# Nell2, Protein kinase C-binding protein NELL2 in Mus musculus

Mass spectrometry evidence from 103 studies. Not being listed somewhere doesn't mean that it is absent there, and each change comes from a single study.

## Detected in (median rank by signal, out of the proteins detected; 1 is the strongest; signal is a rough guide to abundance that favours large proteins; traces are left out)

* cerebrospinal fluid | rank 82 of 900 (8 studies, middle half 74 to 99)
* amniotic fluid | rank 120 of 530 (1 study)
* cultured hippocampal neurons | rank 1600 of 4400 (1 study)
* forebrain excitatory neurons | rank 1900 of 4700 (1 study)
* hippocampal neurons | rank 2400 of 7300 (2 studies, 2200 to 2500)
* embryo head | rank 2400 of 7400 (1 study)
* blood myeloid cells | rank 2300 of 6000 (1 study)
* cortical neurons (Mus musculus with West Nile virus) | rank 2200 of 4800 (1 study)
* thalamus | rank 3100 of 8800 (1 study)
* cerebral cortex | rank 2700 of 6600 (9 studies, middle half 2400 to 3300)
* prefrontal cortex | rank 2500 of 5600 (4 studies, 1900 to 2800)
* hippocampus | rank 2400 of 5200 (25 studies, middle half 1800 to 3000)
* cortical neurons | rank 2800 of 6500 (4 studies, 2300 to 3800)
* striatum | rank 2900 of 6500 (5 studies, 2200 to 4700)
* cortico-hippocampal neurons | rank 2300 of 3800 (1 study)
* brain | rank 3100 of 6600 (23 studies, middle half 2300 to 4000)
* corpus callosum | rank 3000 of 5100 (2 studies, 2900 to 3000)
* midbrain | rank 3200 of 5100 (1 study)
* nucleus accumbens | rank 3300 of 5400 (1 study)
* cortical cultures | rank 2900 of 4200 (1 study)
* primary neurons | rank 4400 of 9200 (1 study)
* astrocytes | rank 3600 of 6200 (1 study)
* cortex | rank 3800 of 6700 (1 study)
* hypothalamus | rank 3700 of 6300 (3 studies, 3600 to 3900)
* cerebellum | rank 4100 of 6700 (4 studies, 720 to 4600)
* hippocampal graft (Homo sapiens with Mus musculus) | rank 5000 of 7600 (1 study)
* neuroblastoma tumor | rank 5600 of 8200 (2 studies, 4300 to 6900)
* embryonic fibroblasts | rank 6200 of 8800 (1 study)

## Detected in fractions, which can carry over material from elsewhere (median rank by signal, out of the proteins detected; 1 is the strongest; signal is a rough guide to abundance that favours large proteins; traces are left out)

* primary neurons, secretome | rank 6 of 97 (1 study)
* primary neurons, culture medium | rank 21 of 450 (2 studies, 8 to 34)
* cortical cultures, culture medium | rank 450 of 2500 (1 study)

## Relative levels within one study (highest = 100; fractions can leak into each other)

* brain 100, liver 28, kidney 25
* hippocampus 100, frontal cortex 75, septum 74, striatum 66, down to cerebellum 30

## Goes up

* E15.5 vs E14, in neocortex lysate of CD-1 mice: 2.1x (n=3)
* iRhom1 knockout vs wild type, in secretome of primary mouse neurons in culture: 1.6x (n=6)

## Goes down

* day 17 vs day 15, in amniotic fluid of mouse fetuses: 5.9x (n=3)
* day 17 vs day 11, in amniotic fluid of mouse fetuses: 5.6x (n=3)
* caloric restriction vs control diet, in blood plasma of UM-HET3 mice: 1.6x (n=26)
* 4 weeks vs 1 week of age, in brain of C57BL/6J mice: 2.3x (n=9)
* 18 months vs 3 months of age, A30P transgenic, in cerebrospinal fluid of mice: 1.8x (n=6)
* BB94 vs DMSO, in conditioned medium of cultured pancreatic cancer cells derived from KPCP mouse tumors: 1.6x (n=3)

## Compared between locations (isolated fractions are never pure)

* brain capillary fraction vs whole brain lysate, in Mus musculus: 1.6x lower (n=4)
* cerebellum vs frontal cortex, in Mus musculus: 2.5x lower (n=8)
* cranial vs spinal motor neurons, both untreated at 0 h, in Mus musculus: 1.6x lower (n=2)
* kidney vs brain, in Mus musculus: 4.1x lower (n=2)
* liver vs brain, in Mus musculus: 3.5x lower (n=2)